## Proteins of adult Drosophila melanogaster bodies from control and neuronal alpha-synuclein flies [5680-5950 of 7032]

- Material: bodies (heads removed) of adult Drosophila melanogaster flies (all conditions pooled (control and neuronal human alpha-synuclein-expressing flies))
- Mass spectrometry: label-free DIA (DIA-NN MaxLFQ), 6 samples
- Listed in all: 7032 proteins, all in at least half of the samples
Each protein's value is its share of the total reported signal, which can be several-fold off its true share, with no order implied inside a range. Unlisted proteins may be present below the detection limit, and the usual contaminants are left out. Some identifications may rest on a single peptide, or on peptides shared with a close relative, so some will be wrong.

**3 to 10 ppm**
- 15878 – AT18493p
- 18w – 18 wheeler
- 6959 – Uncharacterized protein, isoform A
- abitram – Protein Abitram
- ACAT – O-acyltransferase
- Alg13 – N-acetylglucosaminyldiphosphodolichol N-acetylglucosaminyltransferase
- anon-SAGE:Wang-129 – IP07080p
- anon-WO0118547.91 – SD04973p
- anon-WO0140519.130 – GH26058p
- Atg4b – Cysteine protease
- Aven – Apoptosis and caspase activation inhibitor, isoform A
- axed – Axundead, isoform F
- B4 – B4, isoform A
- Bap111 – Brahma associated protein 111kD
- BcDNA:AT12780 – AT12780p
- BcDNA:AT27976 – AT27976p
- BcDNA:RE12890 – RE12890p
- Bem46 – Bem46
- BEST:LD19244 – Uncharacterized protein, isoform B
- betaGlu – Beta-glucuronidase
- BG:BACR44L22.2 – Metalloendopeptidase
- BuGZ – Bub3 interacting GLEBS and zinc finger domain protein, isoform F
- CadN – Neural-cadherin
- Ccp84Ag – Ccp84Ag
- CG10500 – RE05944p
- CG10958 – Dynein regulatory complex protein 1 homolog
- CG11625 – Uncharacterized protein, isoform C
- CG12136 – GH26280p
- CG12441 – IP07646p
- CG13926 – Protein OPI10 homolog
- CG14100 – rRNA methyltransferase 3, mitochondrial
- CG14286 – UPF0488 protein CG14286
- CG14722 – WD repeat-containing protein 55 homolog
- CG1785 – Ribosome biogenesis protein NOP53
- CG1846 – Phosphatidylinositol-3,4-bisphosphate 4-phosphatase
- CG18490 – Uncharacterized protein, isoform K
- CG32543 – Uncharacterized protein, isoform B
- CG3434 – Queuine tRNA-ribosyltransferase accessory subunit 2
- CG3817 – RRP15-like protein
- CG4456 – Rhodanese domain-containing protein CG4456
- CG5521 – Probable Rho GTPase-activating protein CG5521
- CG5741 – Uncharacterized protein, isoform G
- CG6136 – Copper homeostasis protein cutC homolog
- CG6471 – AT27928p
- CG6982 – Uncharacterized protein, isoform D
- CG9865(uORF1) – GH02741p1
- Chd1 – Chromodomain-helicase-DNA-binding protein 1
- CheA87a – Chemosensory protein A 87a
- Chi – Chip, isoform B
- Cpr30F – Cuticular protein 30F
- Cpr56F – Cuticular protein 56F
- CT34717 – Fatty acyl-CoA reductase
- CycH – Cyclin-H
- DAAM – Dishevelled associated activator of morphogenesis, isoform D
- dbe – KRR1 small subunit processome component homolog
- DCP1 – Decapping protein 1, isoform A
- defl – Integrator complex subunit 7
- dlp – Dally-like, isoform A
- Dmel\CG10338 – FI20169p1
- Dmel\CG10481 – Xenotropic and polytropic retrovirus receptor 1
- Dmel\CG11113 – Uncharacterized protein
- Dmel\CG11178 – LD19061p
- Dmel\CG11523 – GEO05133p1
- Dmel\CG11970 – BcDNA.LD23876
- Dmel\CG12325 – LD10780p
- Dmel\CG12560 – IP09231p
- Dmel\CG13168 – Dynein regulatory complex protein 10
- Dmel\CG13436 – Cilia- and flagella-associated protein 206
- Dmel\CG13855 – IQ motif and ubiquitin-like domain-containing protein
- Dmel\CG14277 – Uncharacterized protein, isoform A
- Dmel\CG14408 – LD13933p1
- Dmel\CG14812 – Late endosomal/lysosomal adaptor and MAPK and MTOR activator 5
- Dmel\CG14985 – FI11682p
- Dmel\CG15124 – IP07030p
- Dmel\CG15337 – IP12209p
- Dmel\CG15580 – FI16513p1
- Dmel\CG15602 – IP09819p
- Dmel\CG15625 – AT09986p
- Dmel\CG15894 – Uncharacterized protein, isoform B
- Dmel\CG16989 – HEAT repeat-containing protein 6
- Dmel\CG17030 – Ubiquitin-conjugating enzyme E2-18 kDa
- Dmel\CG17187 – DnaJ homolog subfamily C member 17
- Dmel\CG1847 – Uncharacterized protein, isoform D
- Dmel\CG18745 – LP01847p
- Dmel\CG18765 – IP10846p
- Dmel\CG18787 – C3H1-type domain-containing protein
- Dmel\CG2247 – LD23158p
- Dmel\CG2267 – GH11073p
- Dmel\CG2540 – Gamma-glutamylcyclotransferase
- Dmel\CG2931 – RNA-binding motif protein 42
- Dmel\CG2972 – RNA-binding protein NOB1
- Dmel\CG3071 – U3 small nucleolar RNA-associated protein 15 homolog
- Dmel\CG31013 – Procollagen-proline 4-dioxygenase
- Dmel\CG31546 – GH07691p
- Dmel\CG32240 – GH04494p
- Dmel\CG34107 – GEO10781p1
- Dmel\CG3552 – GDP-D-glucose phosphorylase 1
- Dmel\CG4041 – LD42868p
- Dmel\CG40470 – FI02158p
- Dmel\CG4198 – GH12014p
- Dmel\CG42827 – CG42827-PC, CG42827-PD
- Dmel\CG43394 – Uncharacterized protein, isoform B
- Dmel\CG4467 – Uncharacterized protein, isoform B
- Dmel\CG4945 – Uncharacterized protein, isoform B
- Dmel\CG4983 – GH17939p
- Dmel\CG5421 – Uncharacterized protein, isoform A
- Dmel\CG5731 – Alpha-galactosidase
- Dmel\CG5916 – Growth hormone-regulated TBC protein 1
- Dmel\CG5984 – Filamin-A
- Dmel\CG6470 – GH25257p
- Dmel\CG6839 – DNA/RNA non-specific endonuclease domain-containing protein
- Dmel\CG7049 – FGE-sulfatase domain-containing protein
- Dmel\CG7246 – RE67794p
- Dmel\CG7458 – FI24011p1
- Dmel\CG7519 – RE39629p
- Dmel\CG7550 – IP10160p
- Dmel\CG7841 – AT03386p
- Dmel\CG8008 – Uncharacterized protein, isoform B
- Dmel\CG8300 – LP10445p
- Dmel\CG8509 – Serine/threonine-protein phosphatase 2A activator
- Dmel\CG8569 – LD16826p
- Dmel\CG9667 – RE31520p
- Dmel\CG9806 – Aminopeptidase
- Dnz1 – Palmitoyltransferase
- Dus4 – LD05576p
- EG:39E1.2 – EG:39E1.2 protein
- eIF3d2 – Eukaryotic translation initiation factor 3 subunit D-2
- enok – Histone acetyltransferase
- Etl1 – SWI/SNF-related matrix-associated actin-dependent regulator of chromatin subfamily A containing DEAD/H box 1 homolog
- fand – Pre-mRNA-splicing factor syf1 homolog
- FBpp0074674 – FI21813p1
- Fbw5 – F-box and WD repeat domain containing 5
- Fcp1 – RNA polymerase II subunit A C-terminal domain phosphatase
- FIG4 – FIG4 phosphoinositide 5-phosphatase
- Fire-like – ascorbate ferrireductase (transmembrane)
- fne – Found in neurons, isoform A
- FucTB – Alpha-(1,3)-fucosyltransferase B
- fwd – Four wheel drive, isoform E
- galla-2 – MIP18 family protein galla-2
- GCC88 – GRIP and coiled-coil domain containing 88 kDa
- gi19527787 – FI08016p
- gi23171351 – FI21235p1
- gig – Gigas, isoform A
- GILT3 – GILT-like protein 3
- GlcAT-S – Galactosylgalactosylxylosylprotein 3-beta-glucuronosyltransferase S
- glob2 – Globin 2
- GNBP2 – Gram-negative bacteria-binding protein 2
- Golgin104 – Golgin 104
- grau – Transcription factor grauzone
- Gycalpha99B – Head-specific guanylate cyclase
- Gycbeta100B – Guanylate cyclase
- hang – Zinc finger protein hangover
- Hap40 – GH09650p
- Hasp – Hig-anchoring scaffold protein, isoform G
- Hen1 – Small RNA 2'-O-methyltransferase
- Hk – Hyperkinetic, isoform M
- Hmgcr – 3-hydroxy-3-methylglutaryl-coenzyme A reductase
- hop – Tyrosine-protein kinase hopscotch
- hrg – Polynucleotide adenylyltransferase
- Hs2st – Heparin sulfate O-sulfotransferase
- htl – Fibroblast growth factor receptor homolog 1
- Ibf1 – Insulator binding factor 1, isoform A
- Jarid2 – Jumonji, AT rich interactive domain protein 2
- JIL-1 – Chromosomal serine/threonine-protein kinase JIL-1
- key – NF-kappa-B essential modulator
- l(3)07882 – Nucleolar protein 14 homolog
- LD30049 – LD30049p
- Leo1L – MIP29558p
- Lk6 – non-specific serine/threonine protein kinase
- mahj – Protein mahjong
- Max – Protein max
- Mayo – Mayo
- mbt – Serine/threonine-protein kinase PAK mbt
- Med – Mothers against decapentaplegic homolog
- mei-P26 – Meiotic P26, isoform F
- Mekk1 – Mekk1, isoform B
- Meltrin – ADAM metalloprotease
- Mettl9 – GH17155p
- Mnn1 – Menin
- Mnr – GH09530p
- mri – AT10158p
- Mys45A – Protein SDA1 homolog
- Ndfip – Nedd4 family interacting protein
- NEST:bs10b08 – FI08527p
- Neto – Neuropilin and tolloid-like, isoform B
- ninaC – Neither inactivation nor afterpotential protein C
- Nle – Protein Notchless
- Nna1 – Cytosolic carboxypeptidase Nna1
- Nnp-1 – Ribosomal RNA processing protein 1 homolog
- Nost – Nostrin, isoform H
- Nprl2 – GATOR complex protein NPRL2
- nudE – Nuclear distribution protein nudE homolog
- Nup35 – Nucleoporin Nup35
- Orai – Calcium release-activated calcium channel protein 1
- OtopLc – Proton channel OtopLc
- PAN2 – PAN2-PAN3 deadenylation complex catalytic subunit PAN2
- Parg – Poly(ADP-ribose) glycohydrolase
- Pde9 – High affinity cGMP-specific 3',5'-cyclic phosphodiesterase 9A
- pds5 – Precocious dissociation of sisters 5, isoform A
- Pdss2 – Decaprenyl diphosphate synthase subunit 2, isoform A
- Pef – GH27120p
- Pex10 – RING-type E3 ubiquitin transferase
- pgant12 – Putative inactive polypeptide N-acetylgalactosaminyltransferase 12
- PGAP3 – Post-GPI attachment to proteins factor 3
- PH4alphaEFB – Procollagen-proline 4-dioxygenase
- PIG-H – IP07787p
- Pits – Protein interacting with Ttk69 and Sin3A, isoform D
- PLCXD – Phosphatidylinositol-specific phospholipase C X domain containing, isoform A
- Pli – Protein pellino
- pll – Serine/threonine-protein kinase pelle
- Plod – Procollagen-lysine,2-oxoglutarate 5-dioxygenase
- Polr1F – RNA polymerase I subunit F
- Polr3H – DNA-directed RNA polymerase III subunit RPC8
- Ppcdc – Phosphopantothenoylcysteine decarboxylase
- Ppr-Y – Dynein axonemal assembly factor 1 homolog
- Prp4k – PRP4 pre-mRNA-processing factor 4 homolog
- psq – Pipsqueak, isoform O
- Ptp4E – Protein-tyrosine-phosphatase
- Ptp52F – Protein-tyrosine-phosphatase
- puf – Ubiquitin carboxyl-terminal hydrolase puf
- Pus10 – Putative tRNA pseudouridine synthase Pus10
- Rbp – RIM-binding protein, isoform F
- Rcd1 – Reduction in Cnn dots 1, isoform E
- Recs1 – IP10175p
- Rga – Regulator of gene activity
- RhoGAP102A – Rho GTPase activating protein at 102A, isoform D
- RhoGAP71E – Rho GTPase activating protein at 71E, isoform D
- Rilpl – RILP-like protein homolog
- RN-tre – Related to the N terminus of tre oncogene, isoform A
- Rpb7 – GH11867p
- RSG7 – LP21163p
- saturn – MIP30042p
- Saysd1 – SAYSvFN domain-containing protein 1
- SCAP – Sterol regulatory element-binding protein cleavage-activating protein
- schuy – Schumacher-levy
- scny – Ubiquitin carboxyl-terminal hydrolase 36
- Sesn – Sestrin homolog
- Shark – Tyrosine-protein kinase Shark
- sle – Protein slender lobes
- SMSr – Ceramide phosphoethanolamine synthase
- spas – Spastin
- spaw – FI11533p
- Spf30 – Survival of motor neuron-related-splicing factor 30
- sPLA2 – Phosphatidylcholine 2-acylhydrolase
- Spn42De – RE02548p
- Spn43Ad – RE27547p
- Sr-CI – SR-CI
- Sras – CAAX prenyl protease 2
- Sry-delta – Serendipity locus protein delta
- Stard7 – LD05321p
- Surf6 – Surfeit locus protein 6 homolog
- Syn2 – FI16515p1
- Syx4 – Syntaxin-4
- Taf1 – Transcription initiation factor TFIID subunit 1
- Taf4 – Transcription initiation factor TFIID subunit 4
- Tdh – L-threonine 3-dehydrogenase, mitochondrial
- Tdp1 – Tyrosyl-DNA phosphodiesterase 1
- thoc7 – THO complex protein 7
- Trpm – Transient receptor potential cation channel trpm
- Trs33 – Trafficking protein particle complex subunit 6B
- Tsf3 – Transferrin
- Tsp42Er – Tetraspanin
- Ubc84D – Ubiquitin-conjugating enzyme E2-18 kDa
- Unc50 – Protein unc-50 homolog
- unk – RING finger protein unkempt
- vers – LD20590p
- Vhl – Protein Vhl
- vls – Protein valois
- Vps52 – Vacuolar protein sorting-associated protein 52 homolog
- yellow-d – GH10609p
- ZnT77C – FI23527p1